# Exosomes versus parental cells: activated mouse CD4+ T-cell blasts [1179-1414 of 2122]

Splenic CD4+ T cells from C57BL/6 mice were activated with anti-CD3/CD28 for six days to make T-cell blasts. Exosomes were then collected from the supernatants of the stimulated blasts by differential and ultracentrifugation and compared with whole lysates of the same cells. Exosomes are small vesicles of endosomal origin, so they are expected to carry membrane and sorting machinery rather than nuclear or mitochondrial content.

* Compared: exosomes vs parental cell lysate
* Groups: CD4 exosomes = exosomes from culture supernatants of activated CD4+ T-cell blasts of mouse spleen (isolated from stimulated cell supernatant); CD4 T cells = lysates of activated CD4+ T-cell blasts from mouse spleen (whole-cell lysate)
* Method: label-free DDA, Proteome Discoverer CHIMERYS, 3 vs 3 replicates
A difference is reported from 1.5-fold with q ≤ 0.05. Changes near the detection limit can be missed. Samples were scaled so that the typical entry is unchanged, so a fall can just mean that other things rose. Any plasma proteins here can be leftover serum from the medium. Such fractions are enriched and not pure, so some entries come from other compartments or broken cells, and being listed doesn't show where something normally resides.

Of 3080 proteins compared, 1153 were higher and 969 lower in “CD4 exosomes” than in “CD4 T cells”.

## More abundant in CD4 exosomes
Tumor necrosis factor alpha-induced protein 8-like protein 2 (Tnfaip8l2) [Q9D8Y7]: 7.3-fold, 3/3 agree; Dedicator of cytokinesis protein 11 (Dock11) [A2AF47]: 7.3-fold, 3/3 agree; Copine-1 (Cpne1) [Q8C166]: 7.3-fold, 3/3 agree; Surfeit locus protein 6 (Surf6) [P70279]: 7.2-fold, 3/3 agree; Rac GTPase-activating protein 1 (Racgap1) [Q9WVM1]: 7.2-fold, 3/3 agree; Dehydrogenase/reductase SDR family member 13 (Dhrs13) [Q5SS80]: 7.2-fold, 3/3 agree; Cytohesin-interacting protein (Cytip) [Q91VY6]: 7.2-fold, 3/3 agree; Secretory carrier-associated membrane protein 2 (Scamp2) [Q9ERN0]: 7.2-fold, 2/2 agree; Echinoderm microtubule-associated protein-like 2 (Eml2) [Q7TNG5]: 7.2-fold, 3/3 agree; H-2 class I histocompatibility antigen, D-B alpha chain (H2-D1) [P01899]: 7.2-fold, 3/3 agree; Ras-related protein Rab-3D (Rab3d) [P35276]: 7.1-fold, 3/3 agree; Glutamate dehydrogenase 1, mitochondrial (Glud1) [P26443]: 7.1-fold, 3/3 agree; SH2 domain-containing protein 1A (Sh2d1a) [O88890]: 7.1-fold, 3/3 agree; P2X purinoceptor 7 (P2rx7) [Q9Z1M0]: 7.1-fold, 3/3 agree; TNFAIP3-interacting protein 2 (Tnip2) [Q99JG7]: 7-fold, 2/2 agree; Protein kinase C eta type (Prkch) [P23298]: 7-fold, 2/2 agree; GMP reductase 2 (Gmpr2) [Q99L27]: 7-fold, 3/3 agree; Phostensin (Ppp1r18) [Q8BQ30]: 6.9-fold, 3/3 agree; Ras-related protein Rab-5A (Rab5a) [Q9CQD1]: 6.9-fold, 3/3 agree; Proto-oncogene tyrosine-protein kinase LCK (Lck) [P06240]: 6.9-fold, 3/3 agree; Disintegrin and metalloproteinase domain-containing protein 17 (Adam17) [Q9Z0F8]: 6.8-fold, 3/3 agree; Dedicator of cytokinesis protein 10 (Dock10) [Q8BZN6]: 6.8-fold, 3/3 agree.
NAD-dependent protein deacetylase sirtuin-7 (Sirt7) [Q8BKJ9]: 6.8-fold, 3/3 agree; STAM-binding protein (Stambp) [Q9CQ26]: 6.7-fold, 3/3 agree; tRNA (34-2'-O)-methyltransferase regulator WDR6 (Wdr6) [Q99ME2]: 6.7-fold, 3/3 agree; Interleukin-3 receptor subunit alpha (Il3ra) [P26952]: 6.7-fold, 3/3 agree; Sterol-4-alpha-carboxylate 3-dehydrogenase, decarboxylating (Nsdhl) [Q9R1J0]: 6.7-fold, 3/3 agree; NKG2-D type II integral membrane protein (Klrk1) [O54709]: 6.7-fold, 3/3 agree; Pannexin-1 (Panx1) [Q9JIP4]: 6.7-fold, 3/3 agree; Tumor necrosis factor ligand superfamily member 4 (Tnfsf4) [P43488]: 6.5-fold, 3/3 agree; Programmed cell death protein 6 (Pdcd6) [P12815]: 6.5-fold, 3/3 agree; Serine/threonine-protein kinase TAO2 (Taok2) [Q6ZQ29]: 6.5-fold, 3/3 agree; Zinc transporter 7 (Slc30a7) [Q9JKN1]: 6.5-fold, 3/3 agree; NADH dehydrogenase [ubiquinone] 1 beta subcomplex subunit 11, mitochondrial (Ndufb11) [O09111]: 6.4-fold, 3/3 agree; Ethylmalonyl-CoA decarboxylase (Echdc1) [Q9D9V3]: 6.4-fold, 3/3 agree; Alpha-aminoadipic semialdehyde dehydrogenase (Aldh7a1) [Q9DBF1]: 6.4-fold, 3/3 agree; Protein scribble homolog (Scrib) [Q80U72]: 6.3-fold, 3/3 agree; Echinoderm microtubule-associated protein-like 4 (Eml4) [Q3UMY5]: 6.3-fold, 3/3 agree; Acyl-coenzyme A thioesterase 8 (Acot8) [P58137]: 6.2-fold, 3/3 agree; COP9 signalosome complex subunit 3 (Cops3) [O88543]: 6.2-fold, 3/3 agree; Proteasome adapter and scaffold protein ECM29 (Ecpas) [Q6PDI5]: 6.2-fold, 3/3 agree; Probable ATP-dependent RNA helicase DDX10 (Ddx10) [Q80Y44]: 6.2-fold, 3/3 agree; Hematopoietic lineage cell-specific protein (Hcls1) [P49710]: 6.1-fold, 3/3 agree; GRAM domain-containing protein 4 (Gramd4) [Q8CB44]: 6.1-fold, 3/3 agree.
Transmembrane emp24 domain-containing protein 5 (Tmed5) [Q9CXE7]: 6.1-fold, 3/3 agree; Protein phosphatase 1H (Ppm1h) [Q3UYC0]: 6.1-fold, 3/3 agree; Actin-like protein 6A (Actl6a) [Q9Z2N8]: 6.1-fold, 3/3 agree; Destrin (Dstn) [Q9R0P5]: 6.1-fold, 3/3 agree; Metaxin-1 (Mtx1) [P47802]: 6.1-fold, 3/3 agree; Membrane-associated progesterone receptor component 1 (Pgrmc1) [O55022]: 6.1-fold, 2/2 agree; Phosducin-like protein 3 (Pdcl3) [Q8BVF2]: 6.1-fold, 3/3 agree; ADP-ribosylation factor-related protein 1 (Arfrp1) [Q8BXL7]: 6.1-fold, 2/2 agree; Ergosterol biosynthetic protein 28 homolog (Erg28) [Q9ERY9]: 6.1-fold, 3/3 agree; Zinc transporter ZIP6 (Slc39a6) [Q8C145]: 6-fold, 3/3 agree; Major vault protein (Mvp) [Q9EQK5]: 6-fold, 3/3 agree; Beta-arrestin-2 (Arrb2) [Q91YI4]: 6-fold, 3/3 agree; Semaphorin-4D (Sema4d) [O09126]: 6-fold, 3/3 agree; MOB kinase activator 3A (Mob3a) [Q8BSU7]: 6-fold, 3/3 agree; Neuroplastin (Nptn) [P97300]: 6-fold, 3/3 agree; Sodium/hydrogen exchanger 9 (Slc9a9) [Q8BZ00]: 6-fold, 3/3 agree; Triacylglycerol hydrolase DDHD2 (Ddhd2) [Q80Y98]: 5.9-fold, 3/3 agree; Putative helicase MOV-10 (Mov10) [P23249]: 5.9-fold, 3/3 agree; Neuropilin-1 (Nrp1) [P97333]: 5.8-fold, 3/3 agree; Acetyl-coenzyme A synthetase 2-like, mitochondrial (Acss1) [Q99NB1]: 5.8-fold, 3/3 agree; Protein ELYS (Ahctf1) [Q8CJF7]: 5.8-fold, 3/3 agree; Acireductone dioxygenase (Adi1) [Q99JT9]: 5.8-fold, 3/3 agree.
TNF receptor-associated factor 2 (Traf2) [P39429]: 5.7-fold, 3/3 agree; Coronin-1B (Coro1b) [Q9WUM3]: 5.7-fold, 3/3 agree; Dedicator of cytokinesis protein 9 (Dock9) [Q8BIK4]: 5.7-fold, 3/3 agree; Cullin-1 (Cul1) [Q9WTX6]: 5.7-fold, 3/3 agree; ATP-dependent RNA helicase DHX58 (Dhx58) [Q99J87]: 5.7-fold, 3/3 agree; Serine/threonine-protein kinase TAO1 (Taok1) [Q5F2E8]: 5.7-fold, 3/3 agree; Coactosin-like protein (Cotl1) [Q9CQI6]: 5.7-fold, 3/3 agree; Endoplasmic reticulum junction formation protein lunapark (Lnpk) [Q7TQ95]: 5.7-fold, 3/3 agree; PHD finger-like domain-containing protein 5A (Phf5a) [P83870]: 5.7-fold, 3/3 agree; DNA damage-binding protein 2 (Ddb2) [Q99J79]: 5.7-fold, 3/3 agree; Glia maturation factor beta (Gmfb) [Q9CQI3]: 5.7-fold, 3/3 agree; Twinfilin-1 (Twf1) [Q91YR1]: 5.6-fold, 3/3 agree; Glutathione S-transferase omega-1 (Gsto1) [O09131]: 5.6-fold, 3/3 agree; Guanine nucleotide-binding protein subunit beta-4 (Gnb4) [P29387]: 5.6-fold, 3/3 agree; Phosphatidylinositol transfer protein beta isoform (Pitpnb) [P53811]: 5.5-fold, 3/3 agree; Mitochondrial glutathione transporter SLC25A40 (Slc25a40) [Q8BGP6]: 5.5-fold, 3/3 agree; Alpha-mannosidase 2 (Man2a1) [P27046]: 5.5-fold, 3/3 agree; Tetratricopeptide repeat protein 7B (Ttc7b) [E9Q6P5]: 5.5-fold, 3/3 agree; Src-like-adapter (Sla) [Q60898]: 5.5-fold, 3/3 agree; Vesicle-associated membrane protein 2 (Vamp2) [P63044]: 5.5-fold, 3/3 agree; Eukaryotic translation initiation factor 3 subunit A (Eif3a) [P23116]: 5.5-fold, 3/3 agree; Protein transport protein Sec23A (Sec23a) [Q01405]: 5.4-fold, 3/3 agree.
LIM domain-containing protein 2 (Limd2) [Q8BGB5]: 5.4-fold, 3/3 agree; Vacuolar protein sorting-associated protein 4B (Vps4b) [P46467]: 5.4-fold, 3/3 agree; Drebrin-like protein (Dbnl) [Q62418]: 5.4-fold, 3/3 agree; DnaJ homolog subfamily A member 1 (Dnaja1) [P63037]: 5.4-fold, 3/3 agree; COMM domain-containing protein 3 (Commd3) [Q63829]: 5.4-fold, 3/3 agree; Actin-related protein 2/3 complex subunit 1B (Arpc1b) [Q9WV32]: 5.3-fold, 3/3 agree; Differentially expressed in FDCP 6 (Def6) [Q8C2K1]: 5.3-fold, 3/3 agree; Coronin-1C (Coro1c) [Q9WUM4]: 5.3-fold, 3/3 agree; Acyl-coenzyme A thioesterase 9, mitochondrial (Acot9) [Q9R0X4]: 5.3-fold, 2/2 agree; Disco-interacting protein 2 homolog A (Dip2a) [Q8BWT5]: 5.3-fold, 2/2 agree; Endoplasmic reticulum aminopeptidase 1 (Erap1) [Q9EQH2]: 5.2-fold, 3/3 agree; Actin-related protein 2/3 complex subunit 3 (Arpc3) [Q9JM76]: 5.2-fold, 3/3 agree; Calmodulin-2 (Calm2) [P0DP27]: 5.2-fold, 3/3 agree; Cofilin-2 (Cfl2) [P45591]: 5.2-fold, 3/3 agree; Actin-related protein 3 (Actr3) [Q99JY9]: 5.1-fold, 3/3 agree; C-terminal-binding protein 1 (Ctbp1) [O88712]: 5.1-fold, 3/3 agree; NADH dehydrogenase [ubiquinone] 1 alpha subcomplex subunit 13 (Ndufa13) [Q9ERS2]: 5.1-fold, 3/3 agree; Cullin-3 (Cul3) [Q9JLV5]: 5.1-fold, 3/3 agree; Translocation protein SEC63 homolog (Sec63) [Q8VHE0]: 5.1-fold, 3/3 agree; Serine/threonine-protein kinase PLK1 (Plk1) [Q07832]: 5.1-fold, 3/3 agree; Lymphocyte activation gene 3 protein (Lag3) [Q61790]: 5.1-fold, 3/3 agree; NHL repeat-containing protein 2 (Nhlrc2) [Q8BZW8]: 5.1-fold, 3/3 agree.
CDK5 regulatory subunit-associated protein 3 (Cdk5rap3) [Q99LM2]: 5-fold, 3/3 agree; ADP-ribose glycohydrolase OARD1 (Oard1) [Q8R5F3]: 5-fold, 2/2 agree; Terminal uridylyltransferase 4 (Tut4) [B2RX14]: 5-fold, 3/3 agree; Murinoglobulin-2 (Mug2) [P28666]: 5-fold, 3/3 agree; COMM domain-containing protein 2 (Commd2) [Q8BXC6]: 5-fold, 3/3 agree; CDGSH iron-sulfur domain-containing protein 2 (Cisd2) [Q9CQB5]: 5-fold, 3/3 agree; Cytochrome b-c1 complex subunit 7 (Uqcrb) [Q9D855]: 5-fold, 3/3 agree; Ras GTPase-activating-like protein IQGAP2 (Iqgap2) [Q3UQ44]: 4.9-fold, 3/3 agree.

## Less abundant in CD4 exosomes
Pre-mRNA-splicing factor SYF1 (Xab2) [Q9DCD2]: 5-fold, 3/3 agree; Serine/threonine-protein kinase 4 (Stk4) [Q9JI11]: 5-fold, 3/3 agree; Peptidyl-prolyl cis-trans isomerase FKBP5 (Fkbp5) [Q64378]: 5-fold, 3/3 agree; Nuclear pore complex protein Nup155 (Nup155) [Q99P88]: 5-fold, 2/2 agree; RRP12-like protein (Rrp12) [Q6P5B0]: 5-fold, 3/3 agree; Methylosome protein WDR77 (Wdr77) [Q99J09]: 5-fold, 3/3 agree; Hepatoma-derived growth factor (Hdgf) [P51859]: 5-fold, 3/3 agree; Prefoldin subunit 2 (Pfdn2) [O70591]: 5-fold, 2/2 agree; Caspase-8 (Casp8) [O89110]: 5-fold, 3/3 agree; Phosphoribosylformylglycinamidine synthase (Pfas) [Q5SUR0]: 4.9-fold, 3/3 agree; ADP-ribosylation factor-like protein 3 (Arl3) [Q9WUL7]: 4.9-fold, 3/3 agree; DNA repair protein RAD51 homolog 1 (Rad51) [Q08297]: 4.9-fold, 3/3 agree; AP-3 complex subunit mu-1 (Ap3m1) [Q9JKC8]: 4.9-fold, 3/3 agree; TAR DNA-binding protein 43 (Tardbp) [Q921F2]: 4.9-fold, 3/3 agree; U2 small nuclear ribonucleoprotein A' (Snrpa1) [P57784]: 4.9-fold, 3/3 agree; Electrogenic aspartate/glutamate antiporter SLC25A12, mitochondrial (Slc25a12) [Q8BH59]: 4.9-fold, 3/3 agree; Aconitate hydratase, mitochondrial (Aco2) [Q99KI0]: 4.9-fold, 3/3 agree; Retinoid-inducible serine carboxypeptidase (Scpep1) [Q920A5]: 4.9-fold, 3/3 agree; Inhibitor of nuclear factor kappa-B kinase subunit epsilon (Ikbke) [Q9R0T8]: 4.9-fold, 3/3 agree; Bromodomain-containing protein 4 (Brd4) [Q9ESU6]: 4.9-fold, 3/3 agree; Nesprin-3 (Syne3) [Q4FZC9]: 4.9-fold, 3/3 agree; Signal transducer and transcription activator 6 (Stat6) [P52633]: 4.8-fold, 3/3 agree; Deoxynucleotidyltransferase terminal-interacting protein 2 (Dnttip2) [Q8R2M2]: 4.8-fold, 2/2 agree; DDB1- and CUL4-associated factor 1 (Dcaf1) [Q80TR8]: 4.8-fold, 3/3 agree; Protein flightless-1 homolog (Flii) [Q9JJ28]: 4.8-fold, 3/3 agree; Enoyl-CoA delta isomerase 2 (Eci2) [Q9WUR2]: 4.7-fold, 3/3 agree.
NEDD8-activating enzyme E1 catalytic subunit (Uba3) [Q8C878]: 4.7-fold, 3/3 agree; Large ribosomal subunit protein eL38 (Rpl38) [Q9JJI8]: 4.7-fold, 3/3 agree; General transcription factor 3C polypeptide 5 (Gtf3c5) [Q8R2T8]: 4.7-fold, 3/3 agree; Transducin beta-like protein 3 (Tbl3) [Q8C4J7]: 4.7-fold, 3/3 agree; Signal-induced proliferation-associated 1-like protein 3 (Sipa1l3) [G3X9J0]: 4.7-fold, 3/3 agree; Guanylate kinase (Guk1) [Q64520]: 4.7-fold, 3/3 agree; Tubulin alpha-1C chain (Tuba1c) [P68373]: 4.7-fold, 3/3 agree; Acidic leucine-rich nuclear phosphoprotein 32 family member B (Anp32b) [Q9EST5]: 4.7-fold, 3/3 agree; Catalase (Cat) [P24270]: 4.6-fold, 3/3 agree; mRNA turnover protein 4 homolog (Mrto4) [Q9D0I8]: 4.6-fold, 3/3 agree; Dual specificity mitogen-activated protein kinase kinase 4 (Map2k4) [P47809]: 4.6-fold, 2/2 agree; Lon protease homolog, mitochondrial (Lonp1) [Q8CGK3]: 4.6-fold, 2/2 agree; Probable rRNA-processing protein EBP2 (Ebna1bp2) [Q9D903]: 4.6-fold, 3/3 agree; Eukaryotic translation initiation factor 3 subunit F (Eif3f) [Q9DCH4]: 4.6-fold, 3/3 agree; Xaa-Pro aminopeptidase 1 (Xpnpep1) [Q6P1B1]: 4.6-fold, 3/3 agree; Protein BUD31 homolog (Bud31) [Q6PGH1]: 4.5-fold, 3/3 agree; Thimet oligopeptidase (Thop1) [Q8C1A5]: 4.5-fold, 3/3 agree; DNA-directed RNA polymerase I subunit RPA1 (Polr1a) [O35134]: 4.5-fold, 3/3 agree; Eukaryotic translation initiation factor 3 subunit D (Eif3d) [O70194]: 4.5-fold, 3/3 agree; Microtubule-actin cross-linking factor 1, isoforms 1/2/3/4 (Macf1) [Q9QXZ0]: 4.4-fold, 3/3 agree; Eukaryotic initiation factor 4A-III (Eif4a3) [Q91VC3]: 4.4-fold, 3/3 agree; Vigilin (Hdlbp) [Q8VDJ3]: 4.4-fold, 3/3 agree; Selenocysteine-specific elongation factor (Eefsec) [Q9JHW4]: 4.4-fold, 3/3 agree; Exosome complex component RRP43 (Exosc8) [Q9D753]: 4.4-fold, 3/3 agree; Proteasome subunit beta type-3 (Psmb3) [Q9R1P1]: 4.4-fold, 3/3 agree; p21-activated protein kinase-interacting protein 1 (Pak1ip1) [Q9DCE5]: 4.3-fold, 3/3 agree.
AT-rich interactive domain-containing protein 2 (Arid2) [E9Q7E2]: 4.3-fold, 2/2 agree; Structural maintenance of chromosomes protein 3 (Smc3) [Q9CW03]: 4.3-fold, 3/3 agree; Small ribosomal subunit protein mS39 (Ptcd3) [Q14C51]: 4.3-fold, 3/3 agree; Probable E3 ubiquitin-protein ligase HERC4 (Herc4) [Q6PAV2]: 4.3-fold, 3/3 agree; Cysteine--tRNA ligase, cytoplasmic (Cars1) [Q9ER72]: 4.3-fold, 3/3 agree; Probable leucine--tRNA ligase, mitochondrial (Lars2) [Q8VDC0]: 4.3-fold, 3/3 agree; Stress-70 protein, mitochondrial (Hspa9) [P38647]: 4.3-fold, 3/3 agree; 3-hydroxyacyl-CoA dehydrogenase type-2 (Hsd17b10) [O08756]: 4.3-fold, 3/3 agree; N-acetylglucosamine-1-phosphotransferase subunits alpha/beta (Gnptab) [Q69ZN6]: 4.2-fold, 3/3 agree; Protein FAM98B (Fam98b) [Q80VD1]: 4.2-fold, 3/3 agree; Bifunctional polynucleotide phosphatase/kinase (Pnkp) [Q9JLV6]: 4.2-fold, 3/3 agree; ATP synthase peripheral stalk subunit OSCP, mitochondrial (Atp5po) [Q9DB20]: 4.2-fold, 3/3 agree; Splicing factor 3A subunit 2 (Sf3a2) [Q62203]: 4.2-fold, 2/2 agree; SWI/SNF complex subunit SMARCC2 (Smarcc2) [Q6PDG5]: 4.2-fold, 3/3 agree; Cytochrome c1, heme protein, mitochondrial (Cyc1) [Q9D0M3]: 4.2-fold, 3/3 agree; Translation initiation factor eIF2B subunit delta (Eif2b4) [Q61749]: 4.2-fold, 3/3 agree; Trafficking protein particle complex subunit 1 (Trappc1) [Q5NCF2]: 4.2-fold, 3/3 agree; Arfaptin-1 (Arfip1) [G5E8V9]: 4.2-fold, 3/3 agree; Replication factor C subunit 2 (Rfc2) [Q9WUK4]: 4.2-fold, 3/3 agree; DNA replication licensing factor MCM2 (Mcm2) [P97310]: 4.2-fold, 3/3 agree; Alpha-taxilin (Txlna) [Q6PAM1]: 4.2-fold, 2/2 agree; Ubiquitin conjugation factor E4 B (Ube4b) [Q9ES00]: 4.1-fold, 3/3 agree; NudC domain-containing protein 1 (Nudcd1) [Q6PIP5]: 4.1-fold, 3/3 agree; Bifunctional phosphoribosylaminoimidazole carboxylase/phosphoribosylaminoimidazole succinocarboxamide synthetase (Paics) [Q9DCL9]: 4.1-fold, 3/3 agree; Peroxiredoxin-6 (Prdx6) [O08709]: 4.1-fold, 3/3 agree; Histone H1.1 (H1-1) [P43275]: 4.1-fold, 3/3 agree.
Malate dehydrogenase, mitochondrial (Mdh2) [P08249]: 4.1-fold, 3/3 agree; Calcyclin-binding protein (Cacybp) [Q9CXW3]: 4.1-fold, 3/3 agree; Peptidyl-prolyl cis-trans isomerase A (Ppia) [P17742]: 4.1-fold, 3/3 agree; Signal transducer and activator of transcription 1 (Stat1) [P42225]: 4-fold, 3/3 agree; ATP-dependent RNA helicase DDX18 (Ddx18) [Q8K363]: 4-fold, 3/3 agree; NADH dehydrogenase [ubiquinone] 1 alpha subcomplex subunit 5 (Ndufa5) [Q9CPP6]: 4-fold, 3/3 agree; DNA (cytosine-5)-methyltransferase 1 (Dnmt1) [P13864]: 4-fold, 3/3 agree; Structural maintenance of chromosomes protein 4 (Smc4) [Q8CG47]: 4-fold, 3/3 agree; Ras association domain-containing protein 2 (Rassf2) [Q8BMS9]: 4-fold, 3/3 agree; Glutathione S-transferase LANCL1 (Lancl1) [O89112]: 4-fold, 3/3 agree; Heterogeneous nuclear ribonucleoprotein D0 (Hnrnpd) [Q60668]: 4-fold, 3/3 agree; Lanosterol synthase (Lss) [Q8BLN5]: 4-fold, 3/3 agree; Isoleucine--tRNA ligase, cytoplasmic (Iars1) [Q8BU30]: 4-fold, 3/3 agree; Ethanolamine-phosphate cytidylyltransferase (Pcyt2) [Q922E4]: 4-fold, 3/3 agree; Protein PBDC1 (Pbdc1) [Q9D0B6]: 3.9-fold, 3/3 agree; Monofunctional C1-tetrahydrofolate synthase, mitochondrial (Mthfd1l) [Q3V3R1]: 3.9-fold, 3/3 agree; Splicing factor 3B subunit 3 (Sf3b3) [Q921M3]: 3.9-fold, 3/3 agree; Cleavage and polyadenylation specificity factor subunit 2 (Cpsf2) [O35218]: 3.9-fold, 3/3 agree; Glycogen phosphorylase, liver form (Pygl) [Q9ET01]: 3.9-fold, 3/3 agree; Eukaryotic translation initiation factor 4 gamma 1 (Eif4g1) [Q6NZJ6]: 3.9-fold, 3/3 agree; Protein LYRIC (Mtdh) [Q80WJ7]: 3.9-fold, 2/2 agree; Small ubiquitin-related modifier 1 (Sumo1) [P63166]: 3.9-fold, 3/3 agree; Calcium/calmodulin-dependent protein kinase type IV (Camk4) [P08414]: 3.9-fold, 3/3 agree; Cytosolic iron-sulfur assembly component 3 (Ciao3) [Q7TMW6]: 3.9-fold, 2/2 agree; Phosphomevalonate kinase (Pmvk) [Q9D1G2]: 3.8-fold, 3/3 agree; Serine-threonine kinase receptor-associated protein (Strap) [Q9Z1Z2]: 3.8-fold, 3/3 agree.
Serine/arginine repetitive matrix protein 2 (Srrm2) [Q8BTI8]: 3.8-fold, 3/3 agree; FACT complex subunit SSRP1 (Ssrp1) [Q08943]: 3.8-fold, 3/3 agree; DNA polymerase alpha subunit B (Pola2) [P33611]: 3.8-fold, 3/3 agree; SNW domain-containing protein 1 (Snw1) [Q9CSN1]: 3.8-fold, 3/3 agree; Endoribonuclease LACTB2 (Lactb2) [Q99KR3]: 3.8-fold, 3/3 agree; Enhancer of mRNA-decapping protein 4 (Edc4) [Q3UJB9]: 3.8-fold, 3/3 agree; SWI/SNF-related matrix-associated actin-dependent regulator of chromatin subfamily A member 5 (Smarca5) [Q91ZW3]: 3.8-fold, 3/3 agree; Histone-arginine methyltransferase CARM1 (Carm1) [Q9WVG6]: 3.8-fold, 3/3 agree; Dynamin-like GTPase OPA1, mitochondrial (Opa1) [P58281]: 3.8-fold, 2/2 agree; Oxysterol-binding protein 1 (Osbp) [Q3B7Z2]: 3.8-fold, 3/3 agree; Far upstream element-binding protein 1 (Fubp1) [Q91WJ8]: 3.7-fold, 3/3 agree; Ubiquitin-like modifier-activating enzyme 6 (Uba6) [Q8C7R4]: 3.7-fold, 3/3 agree; Phosphoribosyl pyrophosphate synthase-associated protein 1 (Prpsap1) [Q9D0M1]: 3.7-fold, 3/3 agree; Dynactin subunit 2 (Dctn2) [Q99KJ8]: 3.7-fold, 3/3 agree.